PSBP (Oxygen-evolving enhancer protein 2, chloroplastic), Solanum lycopersicum [P29795]

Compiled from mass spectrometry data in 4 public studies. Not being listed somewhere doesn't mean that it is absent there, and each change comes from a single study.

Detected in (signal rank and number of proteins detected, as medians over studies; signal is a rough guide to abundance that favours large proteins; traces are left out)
- leaf	#29 of 2100 (1 study)
- stamen	#520 of 2100 (1 study)

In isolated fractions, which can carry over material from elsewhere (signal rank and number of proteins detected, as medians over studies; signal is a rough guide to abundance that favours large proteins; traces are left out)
- phloem exudate	#86 of 1900 (1 study)
- leaf, apoplast	#110 of 520 (1 study)